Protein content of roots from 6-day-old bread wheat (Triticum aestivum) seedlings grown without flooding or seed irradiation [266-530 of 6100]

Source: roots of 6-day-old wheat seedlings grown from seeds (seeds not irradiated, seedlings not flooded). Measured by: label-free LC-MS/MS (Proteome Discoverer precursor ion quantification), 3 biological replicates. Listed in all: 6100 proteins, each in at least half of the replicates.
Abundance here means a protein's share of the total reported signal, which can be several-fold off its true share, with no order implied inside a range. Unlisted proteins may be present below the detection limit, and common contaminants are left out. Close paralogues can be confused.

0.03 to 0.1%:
- A0A3B5Y1I8 Coatomer subunit delta
- A0A3B5Z3M7 Histone H4
- A0A3B6AYR2 Aldo_ket_red domain-containing protein
- A0A3B6B623 D-3-phosphoglycerate dehydrogenase
- A0A3B6C1A4 WD_REPEATS_REGION domain-containing protein
- A0A3B6DHT5 26S proteasome non-ATPase regulatory subunit 1 homolog
- A0A3B6ECS7 PH domain-containing protein
- A0A3B6EHP7 V-type proton ATPase subunit
- A0A3B6EM97 WPP domain-containing protein
- A0A3B6I483 RuBisCO large subunit-binding protein subunit beta, chloroplastic
- A0A3B6KKG9 Heat shock 70 kDa protein, mitochondrial
- A0A3B6KP84 Cytochrome b-c1 complex subunit 7
- A0A3B6MKW7 Importin N-terminal domain-containing protein
- A0A3B6MP73 HATPase_c domain-containing protein
- A0A3B6MVW8 CCT-beta
- A0A3B6NPM1 hydroperoxide dehydratase
- A0A3B6PFK2 Aldo_ket_red domain-containing protein
- A0A3B6PSV9 Epimerase domain-containing protein
- A0A3B6RLI0 Uncharacterized protein
- A0A3B6SCP3 L-ascorbate peroxidase
- A0A3B6SFR4 enoyl-[acyl-carrier-protein] reductase (NADH)
- A0A3B6SNC9 40S ribosomal protein S27
- A0A3B6UAW0 Clathrin light chain
- ALDH7B1 Aldehyde dehydrogenase 7B1
- AQP7 Aquaporin 7
- atp4(=orf25) ATP synthase protein MI25
- CaM13-7A Calmodulin
- CAMPLR22A2D_LOCUS1109 NAD(P)H dehydrogenase (quinone)
- CAMPLR22A2D_LOCUS1318 Genome assembly, chromosome: II
- CAMPLR22A2D_LOCUS1502 UMP-CMP kinase
- CAMPLR22A2D_LOCUS1521 40S ribosomal protein S6
- CAMPLR22A2D_LOCUS2195 Genome assembly, chromosome: II
- CAMPLR22A2D_LOCUS2234 Ribosomal protein L15
- CAMPLR22A2D_LOCUS2599 Genome assembly, chromosome: II
- CAMPLR22A2D_LOCUS2715 Genome assembly, chromosome: II
- CAMPLR22A2D_LOCUS2859 Genome assembly, chromosome: II
- CAMPLR22A2D_LOCUS3258 Genome assembly, chromosome: II
- CAMPLR22A2D_LOCUS3277 Genome assembly, chromosome: II
- CAMPLR22A2D_LOCUS3288 Genome assembly, chromosome: II
- CAMPLR22A2D_LOCUS339 Dihydrolipoyllysine-residue succinyltransferase
- CAMPLR22A2D_LOCUS3547 Genome assembly, chromosome: II
- CAMPLR22A2D_LOCUS4880 Adenosylhomocysteinase
- CAMPLR22A2D_LOCUS5051 Genome assembly, chromosome: II
- CAMPLR22A2D_LOCUS5740 Peroxidase
- CAMPLR22A2D_LOCUS5764 Inorganic diphosphatase
- CAMPLR22A2D_LOCUS710 Genome assembly, chromosome: II
- CPK8 Calcium-dependent protein kinase
- CyP2 Peptidyl-prolyl cis-trans isomerase
- CYS1 Cysteine synthase
- FBA11 Fructose-bisphosphate aldolase
- GLU1B 4-hydroxy-7-methoxy-3-oxo-3,4-dihydro-2H-1,4-benzoxazin-2-yl glucoside beta-D-glucosidase 1b, chloroplastic
- LOC100037537 Thioredoxin H
- LOC100037645 Delta tonoplast intrinsic protein TIP2
- LOC100127063 Uncharacterized protein
- LOC100359392 Ozone-responsive stress-related protein
- LOC100682494 STI1 domain-containing protein
- LOC100682519 Glutamate dehydrogenase
- LOC123042901 Peroxidase
- LOC123043331 Uncharacterized protein
- LOC123043482 Transket_pyr domain-containing protein
- LOC123044608 Isopentenyl-diphosphate Delta-isomerase
- LOC123044829 Chaperonin CPN60-2, mitochondrial
- LOC123044875 NADH dehydrogenase [ubiquinone] flavoprotein 1, mitochondrial
- LOC123044938 60S ribosomal protein L21
- LOC123045563 PCI domain-containing protein
- LOC123046367 Glutathione peroxidase
- LOC123046456 UDP-N-acetylglucosamine pyrophosphorylase
- LOC123046457 Ribosomal_S17_N domain-containing protein
- LOC123046997 UDP-arabinopyranose mutase
- LOC123047059 NADPH--cytochrome P450 reductase
- LOC123050134 60S ribosomal export protein NMD3
- LOC123051373 Elongation factor 1-alpha
- LOC123051577 Ribosomal_L18e/L15P domain-containing protein
- LOC123054077 Glutamate dehydrogenase
- LOC123057557 Inorganic diphosphatase
- LOC123057941 NAD(P)H dehydrogenase (quinone)
- LOC123060089 Threonyl-tRNA synthetase
- LOC123060182 Sulfotransferase
- LOC123060617 Cytochrome P450 73A33
- LOC123061198 S-adenosylmethionine synthase
- LOC123061229 Carbohydrate-binding-like fold protein
- LOC123061633 AMP-binding domain-containing protein
- LOC123062308 Peptidase C14 caspase domain-containing protein
- LOC123062527 Uncharacterized protein
- LOC123064547 Ribos_L4_asso_C domain-containing protein
- LOC123065052 Nucleosome assembly protein
- LOC123070558 Glutamine amidotransferase type-2 domain-containing protein
- LOC123071903 Dolichyl-diphosphooligosaccharide--protein glycosyltransferase subunit 2
- LOC123072515 HP domain-containing protein
- LOC123074332 Uncharacterized protein
- LOC123076810 Eukaryotic translation initiation factor 3 subunit A
- LOC123077615 NADH-cytochrome b5 reductase
- LOC123078032 Importin subunit alpha
- LOC123079937 CRAL-TRIO domain-containing protein
- LOC123080257 AAA domain-containing protein
- LOC123080878 Peroxidase
- LOC123080956 Epimerase domain-containing protein
- LOC123081849 GST N-terminal domain-containing protein
- LOC123085134 Glutamine synthetase
- LOC123085466 UDP-glucose 4,6-dehydratase
- LOC123085497 Cation_ATPase_N domain-containing protein
- LOC123085585 Pyruvate decarboxylase
- LOC123086941 CBS domain-containing protein
- LOC123087081 Actin
- LOC123088341 Sucrose synthase
- LOC123088562 Acetyltransferase component of pyruvate dehydrogenase complex
- LOC123088641 Acyl-coenzyme A oxidase
- LOC123090517 40S ribosomal protein S25
- LOC123090897 Glutamate decarboxylase
- LOC123091754 Alanine--tRNA ligase
- LOC123091961 Nuclear pore protein
- LOC123092520 Annexin
- LOC123095553 Uncharacterized protein
- LOC123095587 Ribosomal protein
- LOC123095594 Pyr_redox_2 domain-containing protein
- LOC123095883 Dynamin-related protein 1C
- LOC123095927 TOG domain-containing protein
- LOC123096060 Serine hydroxymethyltransferase
- LOC123096104 O-methyltransferase ZRP4
- LOC123097138 Protein transport protein SEC23
- LOC123097291 14_3_3 domain-containing protein
- LOC123097396 Aminopeptidase P1
- LOC123097720 Aminotran_1_2 domain-containing protein
- LOC123097778 Asparagine synthetase [glutamine-hydrolyzing]
- LOC123098205 Protein kinase domain-containing protein
- LOC123098360 Uncharacterized protein
- LOC123098662 Proteasome subunit alpha type
- LOC123099039 O-methyltransferase domain-containing protein
- LOC123099379 Dirigent protein
- LOC123101898 Actin
- LOC123101998 Phosphopyruvate hydratase
- LOC123102407 Protein-synthesizing GTPase
- LOC123102726 30S ribosomal protein S4, chloroplastic
- LOC123103446 UBC core domain-containing protein
- LOC123104030 Glucose-6-phosphate isomerase
- LOC123104335 Pyruvate dehydrogenase E1 component subunit beta
- LOC123104410 Proteasome subunit beta
- LOC123104413 2Fe-2S ferredoxin-type domain-containing protein
- LOC123104638 PCI domain-containing protein
- LOC123104990 DUF3700 domain-containing protein
- LOC123105232 Citrate synthase
- LOC123110972 Proteasome subunit alpha type
- LOC123111417 Clathrin heavy chain
- LOC123112367 Eukaryotic translation initiation factor 3 subunit E
- LOC123113336 Dihydrolipoyl dehydrogenase
- LOC123113697 Eukaryotic translation initiation factor 3 subunit B
- LOC123113894 Mitochondrial Rho GTPase
- LOC123113910 Arginyl-tRNA synthetase
- LOC123114457 Importin N-terminal domain-containing protein
- LOC123114758 Uncharacterized protein
- LOC123121517 Uncharacterized protein
- LOC123121694 Coatomer subunit gamma
- LOC123122029 60S ribosomal protein L32
- LOC123122060 Proteasome subunit beta
- LOC123122313 BRO1 domain-containing protein
- LOC123122343 Triosephosphate isomerase, chloroplastic
- LOC123122758 Lipoxygenase
- LOC123123532 Ras-related protein Rab11C
- LOC123123841 Elongation factor Tu
- LOC123123848 PCI domain-containing protein
- LOC123126143 Patatin
- LOC123127221 PKS_ER domain-containing protein
- LOC123127263 AAA domain-containing protein
- LOC123127515 Uncharacterized protein
- LOC123127566 Uncharacterized protein
- LOC123128675 Ribosomal protein L35A
- LOC123128998 acetyl-CoA C-acyltransferase
- LOC123129019 RanBD1 domain-containing protein
- LOC123132080 Proteasome subunit alpha type
- LOC123132344 T-complex protein 1 subunit eta
- LOC123132517 4-coumarate--CoA ligase
- LOC123134544 Aminotran_1_2 domain-containing protein
- LOC123135034 O-methyltransferase domain-containing protein
- LOC123135098 Uncharacterized protein
- LOC123138178 Dihydrothymine dehydrogenase
- LOC123138184 Annexin
- LOC123138515 Subtilisin-like protease
- LOC123139035 Assimilatory sulfite reductase (ferredoxin)
- LOC123139037 Nudix hydrolase domain-containing protein
- LOC123139708 S-(hydroxymethyl)glutathione dehydrogenase
- LOC123140117 Peptidase_M3 domain-containing protein
- LOC123141350 Malate dehydrogenase
- LOC123142317 Aldedh domain-containing protein
- LOC123143024 Aspartate aminotransferase
- LOC123143036 Acetyltransferase component of pyruvate dehydrogenase complex
- LOC123144858 GLTP domain-containing protein
- LOC123145806 AAA domain-containing protein
- LOC123145997 Aldedh domain-containing protein
- LOC123148040 Elongation factor 1-gamma 2
- LOC123149003 CCT-alpha
- LOC123149203 glutathione transferase
- LOC123149969 RNA helicase
- LOC123150058 Nucleoside diphosphate kinase
- LOC123152085 PABS domain-containing protein
- LOC123154247 ADP/ATP translocase
- LOC123154383 Patatin
- LOC123155529 Isoleucyl-tRNA synthetase
- LOC123156046 3-oxoacyl-[acyl-carrier-protein] synthase
- LOC123156086 Diadenosine tetraphosphate synthetase
- LOC123156783 Ribosomal protein L35A
- LOC123157999 ABCF1b
- LOC123158891 Monodehydroasorbate reductase
- LOC123160238 Gp_dh_N domain-containing protein
- LOC123160285 Adenylate kinase
- LOC123161868 Abhydrolase_3 domain-containing protein
- LOC123162501 Delta(24)-sterol reductase
- LOC123164486 T-complex protein 1 subunit delta
- LOC123165201 Beta-fructofuranosidase
- LOC123165591 Tr-type G domain-containing protein
- LOC123165978 60S ribosomal protein L27
- LOC123166279 ACB domain-containing protein
- LOC123166439 Peroxidase
- LOC123166843 Complex I-B22
- LOC123167130 GDSL esterase/lipase
- LOC123170434 Usp domain-containing protein
- LOC123179822 Methionine S-methyltransferase
- LOC123180067 Cupin type-1 domain-containing protein
- LOC123180473 Asparagine--tRNA ligase
- LOC123180543 Lipase_3 domain-containing protein
- LOC123181774 UDP-glucuronate decarboxylase
- LOC123182430 Proteasome subunit alpha type
- LOC123182453 Aldedh domain-containing protein
- LOC123182643 Ras-related protein Rab7
- LOC123183008 Dynamin-related protein 5A
- LOC123187372 AAA domain-containing protein
- LOC123187500 Glucose-6-phosphate isomerase
- LOC123187616 EF1_GNE domain-containing protein
- LOC123188048 Aldose 1-epimerase
- LOC123188197 Uncharacterized protein
- LOC123188338 V-type proton ATPase subunit H
- LOC123189250 L-ascorbate peroxidase
- LOC123190179 Uncharacterized protein
- LOC123190459 ABC-type xenobiotic transporter
- LOC123190536 Methylmalonate-semialdehyde dehydrogenase (CoA acylating)
- LOC123190651 MPN domain-containing protein
- LOC123190806 Aminotran_1_2 domain-containing protein
- LOC123191171 Peroxidase
- LOC542934 Ribosomal Pr 117
- LOC543310 Uncharacterized protein
- LOC606332 60S ribosomal protein L36
- LOC606334 Ribosomal protein
- LOC606336 Ribosomal protein L13a
- LOC606365 Peroxidase
- P04464 Calmodulin
- PGM Phosphoglucomutase (alpha-D-glucose-1,6-bisphosphate-dependent)
- PIP1 Aquaporin
- PMM-D1 Phosphomannomutase
- Prx111-A Peroxidase
- RPL3-A3 Ribosomal protein L3-A3
- SGT1 Protein SGT1 homolog
- TRAES_3BF010400110CFD_c1 Uncharacterized protein
- TRAES_3BF026900020CFD_c1 Pyruvate kinase
- TRAES_3BF042100190CFD_c1 Carbamoyl-phosphate synthase (glutamine-hydrolyzing)
- TRAES_3BF046400010CFD_c1 Uncharacterized protein
- TRAES_3BF047600010CFD_c1 Protein ROOT HAIR DEFECTIVE 3 homolog
- TRAES_3BF067800120CFD_c1 3-hydroxyacyl-CoA dehydrogenase
- TRAES_3BF077200030CFD_c1 Prolyl-tRNA synthetase
- TRAES_3BF079700040CFD_c1 O-methyltransferase domain-containing protein
- TRAES_3BF096800100CFD_c1 Uncharacterized protein
- TRAES_3BF108200020CFD_c1 Uncharacterized protein
- TRAES_3BF155200010CFD_c1 Obg-like ATPase 1
- TRAES_3BF160200020CFD_c1 Carboxypeptidase
- TUBB3 Tubulin beta-3 chain
- VDAC1 Mitochondrial outer membrane porin
- Wcor410c Cold acclimation protein WCOR410c